**APOBEC1 complementation factor (A1cf) in Mus musculus [Q5YD48]**

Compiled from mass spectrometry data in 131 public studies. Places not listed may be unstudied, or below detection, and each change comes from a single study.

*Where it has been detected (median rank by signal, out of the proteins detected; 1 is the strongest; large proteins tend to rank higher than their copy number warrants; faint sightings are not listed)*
* liver; #960 of 4600 (90 studies, middle half 740 to 1200)
* hepatocytes; #1200 of 3900 (5 studies, 840 to 1700)
* primary hepatocytes; #1400 of 4900 (2 studies, 1000 to 1700)
* kidney tubules; #1800 of 6100 (2 studies)
* pancreas; #2200 of 7400 (2 studies, 1700 to 2600)
* colon epithelium (Mus musculus with Citrobacter rodentium); #2100 of 6300 (1 study)
* colon epithelial cells; #2900 of 7300 (2 studies, 2700 to 3100)
* kidney; #2700 of 5800 (19 studies, middle half 1800 to 2800)
* small intestine; #2800 of 6000 (2 studies, 2500 to 3000)
* large intestine; #3200 of 7300 (1 study)
* stomach; #3300 of 7100 (1 study)
* pancreatic islets; #3800 of 8400 (3 studies, 2600 to 4500)
* colon; #4100 of 9400 (2 studies, 2800 to 5400)
* small intestine epithelium; #3000 of 4900 (1 study)
* intestine; #4100 of 7600 (3 studies, 1400 to 4200)
* MIN6 cells; #4600 of 8300 (1 study)
* ileum; #4000 of 6100 (1 study)
* intestinal epithelial cells; #4700 of 7300 (1 study)

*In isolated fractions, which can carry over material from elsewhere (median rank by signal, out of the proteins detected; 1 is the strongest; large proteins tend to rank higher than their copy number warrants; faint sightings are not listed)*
* liver, nucleus; #87 of 2800 (1 study)
* liver, pericentric heterochromatin; #150 of 2100 (1 study)
* liver, nuclear extract; #510 of 6500 (1 study)
* liver, extracellular matrix; #360 of 2800 (1 study)
* liver, post-nuclear supernatant; #530 of 3800 (1 study)
* liver, cytoplasm; #820 of 6600 (1 study)
* kidney, nuclear extract; #1400 of 7200 (1 study)
* liver, membranes; #980 of 3500 (1 study)

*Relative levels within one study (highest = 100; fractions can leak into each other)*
* liver 100, kidney 24, brain 5
* liver 100, kidney 35, brain 12
* liver 100, stomach 86, kidney 46, large intestine 38, down to small intestine 34

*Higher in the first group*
* mini-gut organoids grown from mouse Lgr5+ intestinal stem cells in Matrigel | differentiated enterocyte-like state (Wnt inhibition with IWP-2) vs crypt-like state (Wnt stimulation with CHIR99021) | 7.3× (n=3)
* mini-gut organoids grown in Matrigel from mouse Lgr5+ intestinal stem cells | differentiated (Wnt inhibition, IWP-2) vs crypt-like (Wnt stimulation, CHIR99021) | 7.2× (n=3)
* kidney of C57BL/6J mice | 4 weeks vs 1 week of age | 2.5× (n=10)
* mitochondria isolated from liver of adult C3H/HeJ mice | DEN-induced tumor vs nontumor tissue of DEN-treated mice | 1.7× (n=9)
* liver of C57BL/6J mice | 4 weeks vs 1 week of age | 1.5× (n=10)
* primary hepatocytes isolated from liver of adult male C57BL/6NTac mice and 2D-cultured vs liver of adult male C57BL/6NTac mice | 24 h 2D culture of primary hepatocytes vs whole liver | 2× (n=8)
* spleen of C57BL/6J mice | 4 weeks vs 1 week of age | 5.6× (n=10)

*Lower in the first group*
* EpCAM+ colonic epithelial cells sorted from distal colon of C57BL/6 mice | CRM12 C. rodentium-attached cells (6 dpi) vs uninfected | 1.4× (n=3)
* primary hepatocytes isolated from mouse liver, cultured | Lrrc58 siRNA B vs scramble siRNA | 1.4× (n=5)
* kidney of adult mice | unilateral ureteral obstruction vs sham operation | quantified only in Sham (n=5)
* kidney of male mice | ischemia-reperfusion injury vs sham, both on control diet | 1.6× (n=3)
* mitochondria isolated from liver of adult C3H/HeJ mice | DEN-induced tumor vs saline-treated liver | 2× (n=8)
* liver of C57BL/6N-background mice | Apc/Smad4 intestinal cancer cachexia vs wild-type littermates, females | 1.3× (n=2)
* liver of C57BL/6N-background mice | Apc/Smad4 intestinal cancer cachexia vs wild-type littermates, males | 1.3× (n=2)
* liver of mice fed a choline-deficient, L-amino acid-defined, high-fat diet | CGI-58 ASO vs control ASO, both on CDAHFD | 1.8× (n=6)
* liver of male C57BL/6 mice | CCl4 vs olive oil control | 1.3× (n=3)
* livers of adult female mice after 24 h fasting | hepatocyte Tsc1 knockout with RagA GTP vs wild type | 1.6× (n=4)
* liver of mice | liver-specific Lonp1 knockout vs wild type | 1.9× (n=3)
* pancreas of mice | cerulein-induced acute pancreatitis vs sham | 2.1× (n=6)

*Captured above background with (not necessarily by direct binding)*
* pull-downs from nucleoplasmic fractions of livers of wild-type mice vs pull-downs from pooled nucleoplasmic and nucleolar fractions of livers of wild-type mice | BMAL1 pull-down vs IgG, nucleoplasmic fraction at ZT20 | 2.4× (n=4)
* GST pull-downs from nuclear extracts of livers of adult male C57BL/6N mice | GST-Zfp697 pull-down vs GST alone | 14× (n=3)

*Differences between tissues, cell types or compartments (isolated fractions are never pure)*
* Mus musculus | kidney vs brain | 4.4× higher (n=2)
* Mus musculus | kidney vs brain | 2.8× higher (n=2)
* Mus musculus nuclear extract | kidney vs liver, ZT4 | 3.6× lower (n=3)
* Mus musculus nuclear extract | kidney vs liver, ZT7 | 4× lower (n=3)
* Mus musculus nuclear extract | kidney vs liver, ZT10 | 3.8× lower (n=3)
* Mus musculus | liver vs brain | 19× higher (n=2)
* Mus musculus | liver vs brain | 8.2× higher (n=2)
* Mus musculus nuclear extract | lung vs liver, ZT7 | 53× lower (n=3)
* Mus musculus nuclear extract | lung vs liver, ZT10 | 36× lower (n=3)